## Homo sapiens KIAA1210 – Acrosomal protein KIAA1210

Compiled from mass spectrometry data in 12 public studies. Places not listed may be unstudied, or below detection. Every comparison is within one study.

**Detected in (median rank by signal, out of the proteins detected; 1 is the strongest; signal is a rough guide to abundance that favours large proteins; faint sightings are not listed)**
* testis — no. 34 of 3900 (2 studies, 20 to 49)
* adrenal gland — no. 2300 of 6900 (2 studies, 1500 to 3200)
* prostate — no. 1400 of 2500 (1 study)
* tumor — no. 3100 of 6200 (1 study)
* HaCaT cells — no. 3800 of 8400 (1 study)
* GAMG cells — no. 3800 of 7400 (1 study)
* RKO cells — no. 3800 of 7400 (1 study)
* U-87 MG cells — no. 4100 of 7400 (1 study)
* MCF7 cells — no. 4400 of 8600 (2 studies, 3700 to 5200)
* PC-3 cells — no. 4500 of 7500 (1 study)
* ovarian tumor — no. 5600 of 8900 (1 study)

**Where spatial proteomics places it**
* nucleus/chromatin (UniProt gives cytoplasmic vesicle and secretory vesicle) — U2OS cells

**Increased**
* kidney organoids differentiated from human induced pluripotent stem cells | day 34 vs day 22 of differentiation | 4.9x (n=3)

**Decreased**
* adrenal gland tissue from children | adrenocortical tumour vs normal adrenal tissue | 4.8x (n=32)

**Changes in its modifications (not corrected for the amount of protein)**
* S588 phosphorylation (Q9ULL0): human BT-474 cells | 10% serum (10 min) vs untreated | 29x lower (n=4)